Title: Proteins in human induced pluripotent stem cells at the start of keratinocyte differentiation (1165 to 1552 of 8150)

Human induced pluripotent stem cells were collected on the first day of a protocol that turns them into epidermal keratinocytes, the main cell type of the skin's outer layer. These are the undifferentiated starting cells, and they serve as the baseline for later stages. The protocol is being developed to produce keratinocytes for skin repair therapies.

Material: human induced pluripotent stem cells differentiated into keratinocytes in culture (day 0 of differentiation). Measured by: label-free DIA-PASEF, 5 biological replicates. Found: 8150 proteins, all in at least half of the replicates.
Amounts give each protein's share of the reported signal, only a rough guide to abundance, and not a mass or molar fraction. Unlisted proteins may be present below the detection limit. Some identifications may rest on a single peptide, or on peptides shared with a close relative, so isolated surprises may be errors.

1165. SRRT [Q9BXP5] — 160 ppm
1166. DNAJA2 [O60884] — 160 ppm
1167. SLC25A24 [Q6NUK1] — 160 ppm
1168. FNBP1L [Q5T0N5] — 160 ppm
1169. UBR4 [Q5T4S7] — 160 ppm
1170. LAP3 [P28838] — 160 ppm
1171. CXADR [P78310] — 160 ppm
1172. TPR [P12270] — 160 ppm
1173. PRXL2A [Q9BRX8] — 160 ppm
1174. DDAH2 [O95865] — 160 ppm
1175. DYNC1LI2 [O43237] — 160 ppm
1176. RFC2 [P35250] — 160 ppm
1177. METTL1 [Q9UBP6] — 160 ppm
1178. SALL4 [Q9UJQ4] — 160 ppm
1179. SRSF4 [Q08170] — 160 ppm
1180. CAPN1 [P07384] — 160 ppm
1181. SLC7A1 [P30825] — 160 ppm
1182. RNPEP [Q9H4A4] — 160 ppm
1183. METAP2 [P50579] — 160 ppm
1184. ARL3 [P36405] — 160 ppm
1185. NCLN [Q969V3] — 160 ppm
1186. DNAJA1 [P31689] — 160 ppm
1187. RNPS1 [Q15287] — 160 ppm
1188. TUBA1A [Q71U36] — 160 ppm
1189. GTPBP4 [Q9BZE4] — 160 ppm
1190. STK26 [Q9P289] — 160 ppm
1191. PFDN6 [O15212] — 160 ppm
1192. ARF6 [P62330] — 160 ppm
1193. SNRNP40 [Q96DI7] — 160 ppm
1194. GJA1 [P17302] — 160 ppm
1195. ACADM [P11310] — 160 ppm
1196. NLRP2 [Q9NX02] — 160 ppm
1197. SEC23B [Q15437] — 160 ppm
1198. CIRBP [Q14011] — 160 ppm
1199. SRP54 [P61011] — 160 ppm
1200. CUL3 [Q13618] — 160 ppm
1201. PRPF31 [Q8WWY3] — 160 ppm
1202. SCAF8 [Q9UPN6] — 160 ppm
1203. AKAP12 [Q02952] — 160 ppm
1204. FAHD2A [Q96GK7] — 150 ppm
1205. TIMM23 [O14925] — 150 ppm
1206. GSPT2 [Q8IYD1] — 150 ppm
1207. EXOSC10 [Q01780] — 150 ppm
1208. TP53BP1 [Q12888] — 150 ppm
1209. CLPTM1 [O96005] — 150 ppm
1210. PNN [Q9H307] — 150 ppm
1211. PLAA [Q9Y263] — 150 ppm
1212. MRPL15 [Q9P015] — 150 ppm
1213. PPM1B [O75688] — 150 ppm
1214. LBR [Q14739] — 150 ppm
1215. RIDA [P52758] — 150 ppm
1216. ANP32E [Q9BTT0] — 150 ppm
1217. KIF1A [Q12756] — 150 ppm
1218. PAK4 [O96013] — 150 ppm
1219. ZNF768 [Q9H5H4] — 150 ppm
1220. GTPBP1 [O00178] — 150 ppm
1221. NAPA [P54920] — 150 ppm
1222. COPS2 [P61201] — 150 ppm
1223. AP1B1 [Q10567] — 150 ppm
1224. EIF3K [Q9UBQ5] — 150 ppm
1225. KIF2A [O00139] — 150 ppm
1226. OCIAD2 [Q56VL3] — 150 ppm
1227. SON [P18583] — 150 ppm
1228. MTA2 [O94776] — 150 ppm
1229. RAB13 [P51153] — 150 ppm
1230. AGPS [O00116] — 150 ppm
1231. OXCT1 [P55809] — 150 ppm
1232. EPHX1 [P07099] — 150 ppm
1233. CHMP4B [Q9H444] — 150 ppm
1234. EIF3D [O15371] — 150 ppm
1235. PSMD14 [O00487] — 150 ppm
1236. LRBA [P50851] — 150 ppm
1237. NCBP1 [Q09161] — 150 ppm
1238. GNA13 [Q14344] — 150 ppm
1239. MANF [P55145] — 150 ppm
1240. ATP5ME [P56385] — 150 ppm
1241. BCLAF1 [Q9NYF8] — 150 ppm
1242. TXLNA [P40222] — 150 ppm
1243. SLC7A5 [Q01650] — 150 ppm
1244. SUMO2 [P61956] — 150 ppm
1245. STT3B [Q8TCJ2] — 150 ppm
1246. ARGLU1 [Q9NWB6] — 150 ppm
1247. AFDN [P55196] — 150 ppm
1248. TXNRD1 [Q16881] — 150 ppm
1249. TACC2 [O95359] — 150 ppm
1250. KRT6B [P04259] — 150 ppm
1251. CORO1B [Q9BR76] — 150 ppm
1252. IMP3 [Q9NV31] — 150 ppm
1253. KIF11 [P52732] — 150 ppm
1254. NUCB1 [Q02818] — 150 ppm
1255. KIF5B [P33176] — 150 ppm
1256. SNAP23 [O00161] — 150 ppm
1257. TSR1 [Q2NL82] — 150 ppm
1258. MESD [Q14696] — 150 ppm
1259. PUM3 [Q15397] — 150 ppm
1260. RAB1B [Q9H0U4] — 150 ppm
1261. MRPL39 [Q9NYK5] — 150 ppm
1262. RPA1 [P27694] — 150 ppm
1263. DYNC1LI1 [Q9Y6G9] — 150 ppm
1264. PCMT1 [P22061] — 150 ppm
1265. PCBP3 [P57721] — 150 ppm
1266. DCTN2 [Q13561] — 150 ppm
1267. PDXK [O00764] — 150 ppm
1268. COPS4 [Q9BT78] — 150 ppm
1269. FNDC10 [F2Z333] — 150 ppm
1270. DCXR [Q7Z4W1] — 150 ppm
1271. PSME2 [Q9UL46] — 150 ppm
1272. SH3BGRL3 [Q9H299] — 150 ppm
1273. KRT17 [Q04695] — 150 ppm
1274. ETFB [P38117] — 150 ppm
1275. HADH [Q16836] — 150 ppm
1276. HEXIM2 [Q96MH2] — 150 ppm
1277. GMDS [O60547] — 150 ppm
1278. TEX10 [Q9NXF1] — 150 ppm
1279. SEC13 [P55735] — 150 ppm
1280. GNL2 [Q13823] — 150 ppm
1281. DNAJC2 [Q99543] — 150 ppm
1282. HUWE1 [Q7Z6Z7] — 150 ppm
1283. LSM12 [Q3MHD2] — 150 ppm
1284. SDHB [P21912] — 150 ppm
1285. ERLIN2 [O94905] — 150 ppm
1286. RPL7L1 [Q6DKI1] — 150 ppm
1287. AGTRAP [Q6RW13] — 150 ppm
1288. MRPL13 [Q9BYD1] — 150 ppm
1289. CTNNBL1 [Q8WYA6] — 150 ppm
1290. HLA-B [P01889] — 150 ppm
1291. NUP35 [Q8NFH5] — 150 ppm
1292. CPVL [Q9H3G5] — 150 ppm
1293. ARHGAP1 [Q07960] — 150 ppm
1294. SKIC8 [Q9GZS3] — 150 ppm
1295. UROD [P06132] — 150 ppm
1296. DNMT1 [P26358] — 150 ppm
1297. NDUFV1 [P49821] — 150 ppm
1298. CHORDC1 [Q9UHD1] — 140 ppm
1299. TJP2 [Q9UDY2] — 140 ppm
1300. MAP1S [Q66K74] — 140 ppm
1301. WDR43 [Q15061] — 140 ppm
1302. PPP1CB [P62140] — 140 ppm
1303. SPTLC1 [O15269] — 140 ppm
1304. PTK7 [Q13308] — 140 ppm
1305. GTPBP2 [Q9BX10] — 140 ppm
1306. NCAPG [Q9BPX3] — 140 ppm
1307. ARID1A [O14497] — 140 ppm
1308. NUP98 [P52948] — 140 ppm
1309. LGALS3BP [Q08380] — 140 ppm
1310. FIP1L1 [Q6UN15] — 140 ppm
1311. BLVRA [P53004] — 140 ppm
1312. QTRT1 [Q9BXR0] — 140 ppm
1313. FAM98B [Q52LJ0] — 140 ppm
1314. ATXN10 [Q9UBB4] — 140 ppm
1315. SRP72 [O76094] — 140 ppm
1316. PCNP [Q8WW12] — 140 ppm
1317. RPS6KA1 [Q15418] — 140 ppm
1318. H1-4 [P10412] — 140 ppm
1319. GFPT2 [O94808] — 140 ppm
1320. NHP2 [Q9NX24] — 140 ppm
1321. NDUFB4 [O95168] — 140 ppm
1322. SMC1A [Q14683] — 140 ppm
1323. XPO7 [Q9UIA9] — 140 ppm
1324. KREMEN2 [Q8NCW0] — 140 ppm
1325. NSA2 [O95478] — 140 ppm
1326. CTSB [P07858] — 140 ppm
1327. XRCC1 [P18887] — 140 ppm
1328. THY1 [P04216] — 140 ppm
1329. POR [P16435] — 140 ppm
1330. NUP214 [P35658] — 140 ppm
1331. DIS3 [Q9Y2L1] — 140 ppm
1332. PHF5A [Q7RTV0] — 140 ppm
1333. PREP [P48147] — 140 ppm
1334. PLEC [Q15149] — 140 ppm
1335. HARS1 [P12081] — 140 ppm
1336. TOMM34 [Q15785] — 140 ppm
1337. CDK2 [P24941] — 140 ppm
1338. QRICH1 [Q2TAL8] — 140 ppm
1339. MGST1 [P10620] — 140 ppm
1340. TNRC18 [O15417] — 140 ppm
1341. MOGS [Q13724] — 140 ppm
1342. MPHOSPH10 [O00566] — 140 ppm
1343. EXOSC9 [Q06265] — 140 ppm
1344. RRP1B [Q14684] — 140 ppm
1345. LSM4 [Q9Y4Z0] — 140 ppm
1346. PMPCB [O75439] — 140 ppm
1347. SRPRB [Q9Y5M8] — 140 ppm
1348. NOL11 [Q9H8H0] — 140 ppm
1349. UNC119B [A6NIH7] — 140 ppm
1350. SACM1L [Q9NTJ5] — 140 ppm
1351. ATAD3A [Q9NVI7] — 140 ppm
1352. LSM14B [Q9BX40] — 140 ppm
1353. FAM98A [Q8NCA5] — 140 ppm
1354. MTX1 [Q13505] — 140 ppm
1355. MAPK1 [P28482] — 140 ppm
1356. NUDCD1 [Q96RS6] — 140 ppm
1357. SF3B4 [Q15427] — 140 ppm
1358. ARAP1 [Q96P48] — 140 ppm
1359. SHPK [Q9UHJ6] — 140 ppm
1360. DDX56 [Q9NY93] — 140 ppm
1361. UBXN1 [Q04323] — 140 ppm
1362. MRPS23 [Q9Y3D9] — 140 ppm
1363. CCDC6 [Q16204] — 140 ppm
1364. PRKCI [P41743] — 140 ppm
1365. TRMT5 [Q32P41] — 140 ppm
1366. LLGL1 [Q15334] — 140 ppm
1367. ANXA11 [P50995] — 140 ppm
1368. ZMYM2 [Q9UBW7] — 140 ppm
1369. DIAPH1 [O60610] — 140 ppm
1370. DTYMK [P23919] — 140 ppm
1371. CDRT15 [Q96T59] — 140 ppm
1372. PPID [Q08752] — 140 ppm
1373. MPDU1 [O75352] — 140 ppm
1374. SEPTIN10 [Q9P0V9] — 140 ppm
1375. GLB1 [P16278] — 140 ppm
1376. EPB41 [P11171] — 140 ppm
1377. GRB2 [P62993] — 140 ppm
1378. DNAJB6 [O75190] — 140 ppm
1379. AAAS [Q9NRG9] — 140 ppm
1380. UTP18 [Q9Y5J1] — 130 ppm
1381. CAPG [P40121] — 130 ppm
1382. RIF1 [Q5UIP0] — 130 ppm
1383. COX6B1 [P14854] — 130 ppm
1384. ALMS1 [Q8TCU4] — 130 ppm
1385. MRPS9 [P82933] — 130 ppm
1386. ASS1 [P00966] — 130 ppm
1387. PSMB7 [Q99436] — 130 ppm
1388. WDR77 [Q9BQA1] — 130 ppm
1389. PTGR1 [Q14914] — 130 ppm
1390. PAFAH1B3 [Q15102] — 130 ppm
1391. LAS1L [Q9Y4W2] — 130 ppm
1392. ARPC1B [O15143] — 130 ppm
1393. SRP68 [Q9UHB9] — 130 ppm
1394. DPM1 [O60762] — 130 ppm
1395. RBPMS2 [Q6ZRY4] — 130 ppm
1396. HPRT1 [P00492] — 130 ppm
1397. MRPL17 [Q9NRX2] — 130 ppm
1398. USP28 [Q96RU2] — 130 ppm
1399. TTC1 [Q99614] — 130 ppm
1400. YKT6 [O15498] — 130 ppm
1401. ARFGEF1 [Q9Y6D6] — 130 ppm
1402. NOC2L [Q9Y3T9] — 130 ppm
1403. SEC23IP [Q9Y6Y8] — 130 ppm
1404. POU5F1 [Q01860] — 130 ppm
1405. ITPA [Q9BY32] — 130 ppm
1406. ABCF2 [Q9UG63] — 130 ppm
1407. HMGA2 [P52926] — 130 ppm
1408. GLDC [P23378] — 130 ppm
1409. PPP4C [P60510] — 130 ppm
1410. PTPN1 [P18031] — 130 ppm
1411. TM9SF2 [Q99805] — 130 ppm
1412. KRT78 [Q8N1N4] — 130 ppm
1413. BCCIP [Q9P287] — 130 ppm
1414. PDXDC1 [Q6P996] — 130 ppm
1415. AP3B1 [O00203] — 130 ppm
1416. PYGL [P06737] — 130 ppm
1417. CLASP1 [Q7Z460] — 130 ppm
1418. UTP20 [O75691] — 130 ppm
1419. PDCD4 [Q53EL6] — 130 ppm
1420. OXSR1 [O95747] — 130 ppm
1421. PBRM1 [Q86U86] — 130 ppm
1422. PDCD10 [Q9BUL8] — 130 ppm
1423. ILK [Q13418] — 130 ppm
1424. RCN1 [Q15293] — 130 ppm
1425. TCERG1 [O14776] — 130 ppm
1426. PUM1 [Q14671] — 130 ppm
1427. GLUL [P15104] — 130 ppm
1428. POLD1 [P28340] — 130 ppm
1429. NDUFS2 [O75306] — 130 ppm
1430. SNX5 [Q9Y5X3] — 130 ppm
1431. SUCLA2 [Q9P2R7] — 130 ppm
1432. CDK4 [P11802] — 130 ppm
1433. HNRNPA1L2 [Q32P51] — 130 ppm
1434. EIF3J [O75822] — 130 ppm
1435. FLNC [Q14315] — 130 ppm
1436. ANKFY1 [Q9P2R3] — 130 ppm
1437. TNKS1BP1 [Q9C0C2] — 130 ppm
1438. ARFIP1 [P53367] — 130 ppm
1439. AP2A2 [O94973] — 130 ppm
1440. OGDH [Q02218] — 130 ppm
1441. DHX30 [Q7L2E3] — 130 ppm
1442. EMC3 [Q9P0I2] — 130 ppm
1443. AGL [P35573] — 130 ppm
1444. GATAD2A [Q86YP4] — 130 ppm
1445. NANS [Q9NR45] — 130 ppm
1446. EIF2B1 [Q14232] — 130 ppm
1447. RMDN3 [Q96TC7] — 130 ppm
1448. BRD4 [O60885] — 130 ppm
1449. EDC4 [Q6P2E9] — 130 ppm
1450. MCTS1 [Q9ULC4] — 130 ppm
1451. TBPL1 [P62380] — 130 ppm
1452. SART1 [O43290] — 130 ppm
1453. LCMT1 [Q9UIC8] — 130 ppm
1454. RBM8A [Q9Y5S9] — 130 ppm
1455. PRPF6 [O94906] — 130 ppm
1456. CPSF1 [Q10570] — 130 ppm
1457. HM13 [Q8TCT9] — 130 ppm
1458. AIMP1 [Q12904] — 130 ppm
1459. ATXN2L [Q8WWM7] — 130 ppm
1460. BAZ1B [Q9UIG0] — 130 ppm
1461. PTPN11 [Q06124] — 130 ppm
1462. CTH [P32929] — 130 ppm
1463. MPST [P25325] — 130 ppm
1464. RTRAF [Q9Y224] — 130 ppm
1465. MRTO4 [Q9UKD2] — 130 ppm
1466. GNAS [Q5JWF2] — 130 ppm
1467. KIF15 [Q9NS87] — 130 ppm
1468. PPP3CA [Q08209] — 130 ppm
1469. GTF3C3 [Q9Y5Q9] — 130 ppm
1470. ACADVL [P49748] — 130 ppm
1471. MACROH2A1 [O75367] — 130 ppm
1472. ZNF326 [Q5BKZ1] — 130 ppm
1473. NUDT16L1 [Q9BRJ7] — 130 ppm
1474. SEC24C [P53992] — 130 ppm
1475. BRD3 [Q15059] — 130 ppm
1476. MRPS27 [Q92552] — 130 ppm
1477. TRIM24 [O15164] — 130 ppm
1478. XPO4 [Q9C0E2] — 130 ppm
1479. SNRPA [P09012] — 130 ppm
1480. DSP [P15924] — 120 ppm
1481. PPP2R5D [Q14738] — 120 ppm
1482. AAMP [Q13685] — 120 ppm
1483. SIK3 [Q9Y2K2] — 120 ppm
1484. KLC1 [Q07866] — 120 ppm
1485. STAT3 [P40763] — 120 ppm
1486. PRKAR2A [P13861] — 120 ppm
1487. NECAP2 [Q9NVZ3] — 120 ppm
1488. USP39 [Q53GS9] — 120 ppm
1489. RSU1 [Q15404] — 120 ppm
1490. FBXO2 [Q9UK22] — 120 ppm
1491. WDR5 [P61964] — 120 ppm
1492. CDK11B [P21127] — 120 ppm
1493. BCAM [P50895] — 120 ppm
1494. CHMP1B [Q7LBR1] — 120 ppm
1495. NT5DC1 [Q5TFE4] — 120 ppm
1496. ARFGAP1 [Q8N6T3] — 120 ppm
1497. SEC63 [Q9UGP8] — 120 ppm
1498. PPP5C [P53041] — 120 ppm
1499. MRPL58 [Q14197] — 120 ppm
1500. HDAC1 [Q13547] — 120 ppm
1501. SARS2 [Q9NP81] — 120 ppm
1502. MRPS7 [Q9Y2R9] — 120 ppm
1503. CCNB1 [P14635] — 120 ppm
1504. EXOSC1 [Q9Y3B2] — 120 ppm
1505. SRSF5 [Q13243] — 120 ppm
1506. DNAH6 [Q9C0G6] — 120 ppm
1507. KRAS [P01116] — 120 ppm
1508. PRRC2C [Q9Y520] — 120 ppm
1509. MKI67 [P46013] — 120 ppm
1510. GPX1 [P07203] — 120 ppm
1511. POLDIP2 [Q9Y2S7] — 120 ppm
1512. LIG3 [P49916] — 120 ppm
1513. PPME1 [Q9Y570] — 120 ppm
1514. LIN28B [Q6ZN17] — 120 ppm
1515. CEPT1 [Q9Y6K0] — 120 ppm
1516. CEP250 [Q9BV73] — 120 ppm
1517. SF3A2 [Q15428] — 120 ppm
1518. UBE2O [Q9C0C9] — 120 ppm
1519. PRDM10 [Q9NQV6] — 120 ppm
1520. SMAD2 [Q15796] — 120 ppm
1521. DCTN1 [Q14203] — 120 ppm
1522. DNASE2 [O00115] — 120 ppm
1523. BZW2 [Q9Y6E2] — 120 ppm
1524. LRIF1 [Q5T3J3] — 120 ppm
1525. AIDA [Q96BJ3] — 120 ppm
1526. RBPJ [Q06330] — 120 ppm
1527. CYC1 [P08574] — 120 ppm
1528. NIBAN2 [Q96TA1] — 120 ppm
1529. HSPA14 [Q0VDF9] — 120 ppm
1530. PCCB [P05166] — 120 ppm
1531. RER1 [O15258] — 120 ppm
1532. RAVER1 [Q8IY67] — 120 ppm
1533. PRPF38B [Q5VTL8] — 120 ppm
1534. DBNL [Q9UJU6] — 120 ppm
1535. TPM2 [P07951] — 120 ppm
1536. TMOD3 [Q9NYL9] — 120 ppm
1537. KIFC1 [Q9BW19] — 120 ppm
1538. RRP7A [Q9Y3A4] — 120 ppm
1539. SH3GL1 [Q99961] — 120 ppm
1540. NDUFAF2 [Q8N183] — 120 ppm
1541. SORL1 [Q92673] — 120 ppm
1542. NUP160 [Q12769] — 120 ppm
1543. NTMT1 [Q9BV86] — 120 ppm
1544. XPOT [O43592] — 120 ppm
1545. ACY1 [Q03154] — 120 ppm
1546. HIBADH [P31937] — 120 ppm
1547. NUP88 [Q99567] — 120 ppm
1548. CSTF3 [Q12996] — 120 ppm
1549. ISOC2 [Q96AB3] — 120 ppm
1550. BOP1 [Q14137] — 120 ppm
1551. PLCG1 [P19174] — 120 ppm
1552. SCRIB [Q14160] — 120 ppm